# Plasmodium falciparum PF3D7_0615000 – Uncharacterized protein

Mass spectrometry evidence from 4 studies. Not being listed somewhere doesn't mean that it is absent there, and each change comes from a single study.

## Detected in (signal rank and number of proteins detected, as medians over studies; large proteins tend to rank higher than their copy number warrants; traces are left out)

- cultured cells (Plasmodium falciparum with Homo sapiens): #1100 of 2500 (1 study)
- gametocytes: #1600 of 4300 (1 study)
- cultured cells: #2100 of 3800 (2 studies)
- asexual blood stage (Plasmodium falciparum with Homo sapiens): #2600 of 5900 (1 study)